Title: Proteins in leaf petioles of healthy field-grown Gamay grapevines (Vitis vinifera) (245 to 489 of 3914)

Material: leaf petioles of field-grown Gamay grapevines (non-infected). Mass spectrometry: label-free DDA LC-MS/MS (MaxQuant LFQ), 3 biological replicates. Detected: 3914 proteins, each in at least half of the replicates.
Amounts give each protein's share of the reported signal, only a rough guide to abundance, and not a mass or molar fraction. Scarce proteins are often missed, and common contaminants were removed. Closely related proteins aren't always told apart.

symbol	protein name	amount (%)
VITISV_029979	Cytosol aminopeptidase domain-containing protein	0.088
VIT_17s0000g04910	beta-aspartyl-peptidase	0.088
VIT_13s0067g00550	Clathrin light chain	0.088
VIT_11s0016g03210	NADP-dependent malic enzyme	0.087
VIT_06s0004g04060	Glutelin type-D 1	0.087
VIT_05s0094g00870	Large ribosomal subunit protein uL18 C-terminal eukaryotes domain-containing protein	0.087
VIT_18s0072g00160	Peroxidase	0.087
VIT_03s0038g04270	STI1/HOP DP domain-containing protein	0.087
VIT_16s0039g01860	RRM domain-containing protein	0.087
VIT_07s0151g00090	Enoyl reductase (ER) domain-containing protein	0.086
VIT_17s0000g06670	Eukaryotic translation initiation factor 5A	0.085
VIT_01s0011g05600	Gnk2-homologous domain-containing protein	0.085
VIT_10s0116g01480	dihydrolipoyllysine-residue succinyltransferase	0.085
VIT_10s0116g01540	Aminomethyltransferase	0.083
cpn21	Chloroplast chaperonin 21	0.083
VIT_03s0038g01780	Triosephosphate isomerase, chloroplastic	0.083
VIT_05s0020g02480	Glutamine synthetase	0.083
VIT_18s0001g02050	Protein TolB	0.082
VIT_12s0034g01860	Uncharacterized protein	0.082
VIT_14s0006g03230	14-3-3 protein 4	0.081
VIT_01s0011g01730	Protein phloem 2-like A9	0.08
VIT_15s0045g01310	UMP-CMP kinase	0.08
VIT_12s0028g03380	ADP/ATP translocase	0.08
VIT_04s0008g07110	Peptidase A1 domain-containing protein	0.08
VIT_19s0014g01420	14-3-3 domain-containing protein	0.079
VIT_14s0066g01320	Formate dehydrogenase, mitochondrial	0.079
VIT_04s0008g07080	Peptidase A1 domain-containing protein	0.079
VIT_12s0055g01110	Chlorophyll a-b binding protein, chloroplastic	0.079
VIT_01s0011g02150	Photosystem II stability/assembly factor	0.078
VIT_01s0010g01130	6-phosphogluconate dehydrogenase, decarboxylating	0.077
VIT_06s0004g03190	Proteasome subunit beta	0.076
PR-4a	PR-4 type protein	0.075
VIT_11s0037g00740	Carboxypeptidase	0.075
PIP2	Aquaporin PIP22	0.075
VITISV_011749	60S ribosomal protein L17-2	0.074
VIT_08s0007g01980	MPN domain-containing protein	0.074
VIT_11s0037g00080	40S ribosomal protein S12	0.074
VIT_12s0057g01020	FAS1 domain-containing protein	0.074
VIT_05s0029g00310	Serine hydroxymethyltransferase	0.073
VIT_05s0051g00590	Pectate lyase	0.073
VIT_13s0019g03350	Sedoheptulose-1,7-bisphosphatase, chloroplastic	0.073
VIT_05s0051g00340	Chaperonin CPN60-2, mitochondrial	0.073
VIT_11s0016g01340	Stress-response A/B barrel domain-containing protein	0.072
CysP	Cysteine protease RD19A	0.072
VIT_18s0001g14500	Endoplasmin homolog	0.072
VIT_04s0008g06220	Small ribosomal subunit protein uS17 N-terminal domain-containing protein	0.072
VIT_08s0007g04170	Pyruvate kinase	0.072
VIT_18s0001g00360	Phosphoprotein ECPP44	0.071
VIT_03s0091g00160	Basic secretory protease	0.071
VITISV_007438	Proteasome subunit alpha type	0.071
VIT_03s0180g00130	D-3-phosphoglycerate dehydrogenase	0.071
VIT_11s0016g03720	Aspartate aminotransferase	0.071
VIT_15s0046g03520	Phosphomannomutase	0.07
VIT_10s0003g04180	CSC1-like protein ERD4	0.07
VIT_06s0004g01180	Peroxidase	0.07
VIT_19s0014g02880	Glycoside hydrolase family 5 domain-containing protein	0.07
VIT_12s0028g01600	AAA+ ATPase domain-containing protein	0.07
VIT_01s0127g00740	NADPH-dependent alkenal/one oxidoreductase, chloroplastic	0.07
VIT_03s0038g04040	N-acyl-aliphatic-L-amino acid amidohydrolase	0.069
VIT_08s0007g06390	enoyl-[acyl-carrier-protein] reductase (NADH)	0.069
hsp101	Chaperone protein ClpB1	0.068
VIT_02s0025g03600	Glutathione peroxidase	0.068
VIT_15s0048g02970	Uncharacterized protein	0.068
VITISV_040452	SKP1-like protein	0.068
VITISV_015673	Glutamine synthetase	0.067
VIT_07s0005g03640	Dolichyl-diphosphooligosaccharide--protein glycosyltransferase subunit 2	0.067
VIT_06s0004g07150	40S ribosomal protein S4	0.067
VITISV_008818	protein-disulfide reductase	0.067
VIT_01s0011g04490	ATP synthase subunit beta	0.067
grip31	Putative ripening-related protein	0.066
VIT_08s0040g01140	Carboxypeptidase	0.066
VIT_19s0090g00460	aconitate hydratase	0.066
VIT_05s0049g01310	Large ribosomal subunit protein eL14 domain-containing protein	0.066
VIT_07s0141g00710	40S ribosomal protein S15	0.065
VIT_06s0004g03020	Beta-galactosidase	0.065
VIT_18s0001g12730	Gamma carbonic anhydrase 1, mitochondrial	0.065
VIT_03s0017g01350	40S ribosomal protein S6	0.065
VIT_18s0001g09360	Subtilisin-like protease SBT1.7	0.065
VIT_08s0040g00320	non-reducing end alpha-L-arabinofuranosidase	0.065
VIT_07s0031g02480	Beta-galactosidase	0.064
VIT_13s0064g01390	60S ribosomal protein L6	0.064
VIT_01s0010g02460	Glyceraldehyde-3-phosphate dehydrogenase	0.064
VIT_18s0001g10820	26S proteasome non-ATPase regulatory subunit 14-like	0.064
VIT_10s0003g03150	60S ribosomal protein L18a	0.063
VIT_07s0031g00050	Uncharacterized protein	0.063
Gox	(S)-2-hydroxy-acid oxidase	0.063
VIT_02s0025g01500	Nucleoside diphosphate kinase	0.063
VITISV_024563	Sucrose synthase	0.063
VIT_19s0027g00760	Tr-type G domain-containing protein	0.063
VIT_02s0241g00140	Putative serine/threonine kinase	0.062
VIT_18s0001g10040	Leucine-rich repeat-containing N-terminal plant-type domain-containing protein	0.062
F6HLL9	glucan endo-1,3-beta-D-glucosidase	0.061
VIT_06s0004g00040	Transcription factor Pur-alpha 1	0.061
VIT_07s0151g00870	PHD-type domain-containing protein	0.061
VIT_00s0225g00020	Large ribosomal subunit protein uL15/eL18 domain-containing protein	0.061
VIT_01s0150g00190	Uncharacterized protein	0.06
VIT_07s0005g04440	NAD-dependent epimerase/dehydratase domain-containing protein	0.06
VIT_01s0011g03450	Alpha-xylosidase 1	0.06
VIT_14s0068g01110	Alpha-mannosidase	0.06
VIT_03s0180g00010	Cysteine protease	0.059
VIT_07s0191g00050	Peroxidase	0.059
grip58	Nucleoside phosphorylase domain-containing protein	0.059
VIT_06s0004g07970	Expansin	0.058
VIT_06s0004g01910	Uncharacterized protein	0.058
VIT_05s0020g02850	Type II peroxiredoxin F	0.058
VIT_04s0008g00820	K Homology domain-containing protein	0.058
VIT_19s0140g00210	Heme-binding protein 2	0.057
VIT_00s0337g00060	40S ribosomal protein S8	0.057
VIT_03s0038g02300	Proteasome subunit alpha type	0.057
VIT_00s0769g00010	Peptidylprolyl isomerase	0.056
VIT_03s0091g00740	EGF-like calcium-binding domain-containing protein	0.056
VIT_03s0091g01290	Glucose acyltransferase 2	0.056
VIT_14s0060g00120	Germin-like protein 2	0.056
VIT_17s0000g07330	RRM domain-containing protein	0.056
VITISV_011364	40S ribosomal protein S7	0.056
VITISV_012500	1,2-dihydroxy-3-keto-5-methylthiopentene dioxygenase	0.056
VIT_14s0066g02380	Protein transport protein SEC13-like B	0.055
VIT_10s0003g01520	60S ribosomal protein L11	0.055
VIT_11s0016g04970	NADH-cytochrome b5 reductase	0.055
VIT_16s0098g01200	Probable 6-phosphogluconolactonase	0.055
ADH2	Uncharacterized protein	0.054
VIT_18s0001g09400	Cytochrome B5 isoform D	0.054
VIT_00s0551g00020	Ribosomal protein L15	0.054
VIT_03s0063g02100	Dolichyl-diphosphooligosaccharide--protein glycosyltransferase 48 kDa subunit	0.054
VIT_16s0022g02100	Embryo-specific protein ATS3B	0.054
VIT_00s0194g00030	Histidine kinase/HSP90-like ATPase domain-containing protein	0.054
VIT_01s0026g01630	2-oxoadipate dioxygenase/decarboxylase	0.054
VIT_17s0000g03280	Non-specific lipid-transfer protein 2	0.054
VIT_08s0007g08690	HP domain-containing protein	0.054
VIT_05s0020g02770	DUF3700 domain-containing protein	0.054
VITISV_030542	60S ribosomal protein L7a	0.053
VIT_05s0029g00020	60S ribosomal protein L13a-4	0.053
VIT_07s0141g00520	Carboxypeptidase	0.053
VIT_09s0054g00010	60S ribosomal protein L7-4	0.053
VIT_01s0010g02030	Knottins-like domain-containing protein	0.053
VIT_16s0050g01510	Protein SGT1-like B	0.053
VIT_17s0053g00120	Succinate--CoA ligase	0.053
VIT_03s0038g04560	40S ribosomal protein S25	0.053
VIT_12s0034g01870	Cupin type-1 domain-containing protein	0.053
VIT_04s0023g03210	60S ribosomal protein L8	0.052
VIT_16s0022g00510	23.6 kDa heat shock protein, mitochondrial	0.052
VIT_09s0002g03250	Profilin	0.052
VIT_17s0000g02750	Uncharacterized protein	0.052
VIT_04s0023g00780	Membrane-associated 30 kDa protein, chloroplastic	0.052
VIT_04s0008g03680	Peptidase S9 prolyl oligopeptidase catalytic domain-containing protein	0.052
VIT_04s0008g04690	AAA+ ATPase domain-containing protein	0.052
psaA	Photosystem I P700 chlorophyll a apoprotein A1	0.052
VIT_14s0066g01410	peptidylprolyl isomerase	0.052
VIT_04s0008g01910	Ferredoxin-like protein	0.052
VIT_11s0016g02650	60S ribosomal protein L31	0.052
VIT_14s0068g00800	t-SNARE coiled-coil homology domain-containing protein	0.051
VIT_19s0014g00980	folate gamma-glutamyl hydrolase	0.051
VITISV_001355	AAA+ ATPase domain-containing protein	0.051
VIT_19s0015g00920	Heterogeneous nuclear ribonucleoprotein 27C	0.05
VIT_16s0039g01680	phosphoenolpyruvate carboxykinase (ATP)	0.05
VIT_01s0026g00220	aldehyde dehydrogenase (NAD(+))	0.05
VIT_18s0001g02470	L-ascorbate peroxidase	0.05
VIT_08s0040g02130	t-SNARE coiled-coil homology domain-containing protein	0.05
VIT_07s0005g06490	60S ribosomal protein L13a-4	0.05
VIT_07s0005g06290	Cytochrome b5 heme-binding domain-containing protein	0.049
2KGR	Glyoxylate/hydroxypyruvate/pyruvate reductase 2KGR	0.049
VIT_07s0104g00410	Dienelactone hydrolase domain-containing protein	0.049
VIT_04s0008g05650	Vesicle-associated membrane protein 711	0.049
VIT_07s0031g00540	Protein RALF-like 34	0.049
VIT_15s0046g03570	Short-chain dehydrogenase/reductase	0.049
VIT_07s0005g01330	small monomeric GTPase	0.049
psaB	Photosystem I P700 chlorophyll a apoprotein A2	0.049
VIT_02s0012g01900	NAD(P)-binding domain-containing protein	0.049
VIT_12s0057g01200	Acetyl-CoA acetyltransferase, cytosolic 1	0.049
VIT_02s0025g02780	60S acidic ribosomal protein P1	0.048
VIT_08s0040g02420	40S ribosomal protein S23	0.048
VIT_18s0001g09460	Snakin-1	0.048
VIT_11s0016g00290	Pectinesterase	0.048
VIT_00s0429g00040	Peptidase A1 domain-containing protein	0.048
VITISV_033286	WIT1/2 N-terminal helical bundle domain-containing protein	0.048
VIT_18s0001g05720	14-3-3 domain-containing protein	0.048
VIT_07s0104g00600	Elongation factor Tu	0.048
VIT_05s0049g01790	Large ribosomal subunit protein uL14	0.047
VIT_16s0039g02850	Bifunctional inhibitor/plant lipid transfer protein/seed storage helical domain-containing protein	0.047
VIT_05s0102g01220	60S ribosomal protein L38	0.047
VIT_12s0028g01260	V-type proton ATPase subunit D	0.047
VIT_16s0039g02180	NADH dehydrogenase [ubiquinone] 1 alpha subcomplex subunit 12	0.047
VIT_10s0042g00070	Proteasome subunit alpha type	0.047
VIT_15s0046g03670	Malic enzyme	0.047
ssuB	Uncharacterized protein	0.047
VIT_03s0180g00260	Enoyl reductase (ER) domain-containing protein	0.047
VIT_08s0040g01700	Isocitrate dehydrogenase	0.047
VIT_14s0066g01340	Single-stranded DNA binding protein Ssb-like OB fold domain-containing protein	0.046
VIT_11s0016g03100	3-hydroxyisobutyrate dehydrogenase-like 1, mitochondrial	0.046
VIT_13s0067g00270	60S acidic ribosomal protein P0	0.046
VIT_18s0001g06580	Phytocyanin domain-containing protein	0.046
VITISV_023381	Uncharacterized protein	0.046
VIT_06s0004g08220	26S proteasome regulatory subunit 6B homolog	0.046
ARP1	Auxin-repressed protein	0.046
VITISV_002805	Plastid lipid-associated protein/fibrillin conserved domain-containing protein	0.046
VIT_17s0000g04490	Rhodanese domain-containing protein	0.046
VIT_11s0016g02300	Ectonucleotide pyrophosphatase/phosphodiesterase family member 3	0.045
CHI	Chalcone-flavonone isomerase family protein	0.045
VIT_18s0001g00470	L-ascorbate oxidase-like	0.045
VIT_05s0020g02240	At4g15545-like C-terminal domain-containing protein	0.045
F3H	Naringenin,2-oxoglutarate 3-dioxygenase	0.045
VIT_05s0077g02290	60S ribosomal protein L22-2	0.044
VITISV_027707	Bifunctional inhibitor/plant lipid transfer protein/seed storage helical domain-containing protein	0.044
VIT_12s0035g01140	Uncharacterized protein	0.044
VIT_11s0016g00590	Pectinesterase inhibitor domain-containing protein	0.044
VIT_07s0005g04400	Photosystem II reaction center Psb28 protein	0.044
VIT_13s0019g00520	Ras-related protein RABE1c	0.044
VIT_07s0005g04750	Succinate dehydrogenase subunit 6, mitochondrial	0.044
VIT_01s0026g02410	60S ribosomal protein L34	0.044
VIT_00s0227g00110	Glyoxylate/succinic semialdehyde reductase 1	0.043
VIT_01s0011g06630	Eukaryotic translation initiation factor 3 subunit I	0.043
VIT_08s0007g00840	Ribulose bisphosphate carboxylase/oxygenase activase, chloroplastic	0.043
VIT_18s0122g01020	DUF3456 domain-containing protein	0.043
VIT_08s0007g03970	Type II peroxiredoxin E	0.043
VIT_07s0031g02560	RCC1-like domain-containing protein	0.042
TIP2	Aquaporin TIP2	0.042
VIT_18s0041g01900	Elongation factor 1-gamma	0.042
VIT_07s0005g00730	Pectinesterase	0.042
VIT_04s0008g07400	NAD(P)-binding domain-containing protein	0.042
VIT_07s0005g00290	UspA domain-containing protein	0.042
VIT_06s0061g00460	Lactoylglutathione lyase	0.042
VIT_18s0072g00970	PDZ domain-containing protein	0.042
VIT_05s0094g01550	Guanosine nucleotide diphosphate dissociation inhibitor	0.042
VITISV_040920	40S ribosomal protein S27	0.042
VIT_07s0005g05790	Vesicle-associated membrane protein 726	0.042
VIT_06s0004g04340	RRM domain-containing protein	0.042
VIT_01s0011g00540	Band 7 domain-containing protein	0.042
VITISV_014840	Ras-related protein RABH1b	0.041
VIT_14s0083g01010	DSBA-like thioredoxin domain-containing protein	0.041
CHI2/CHI1	Chalcone--flavanone isomerase 2	0.041
WSK_1030	UspA domain-containing protein	0.041
GST2	Glutathione S-transferase	0.041
VITISV_018882	60S ribosomal protein L13	0.041
VIT_08s0007g03390	Cell division protein FtsZ-like 2-1, chloroplastic	0.041
VIT_06s0004g03250	Thioredoxin domain-containing protein	0.04
VIT_08s0007g07560	glucan endo-1,3-beta-D-glucosidase	0.04
VIT_14s0066g02130	Thaumatin-like protein	0.04
VIT_11s0052g01710	Xylose isomerase	0.04
VIT_14s0060g00820	Chloroplast stem-loop binding protein of 41 kDa b, chloroplastic	0.04
VIT_04s0023g03510	Ferredoxin--NADP reductase	0.04
VIT_09s0002g03200	Complex III subunit II	0.04
VIT_02s0025g04050	UBX domain-containing protein	0.04
VIT_13s0101g00060	ATPase inhibitor	0.04
VIT_02s0012g01330	Arf-GAP domain-containing protein	0.04
VIT_07s0005g00840	Ribosomal protein L19	0.04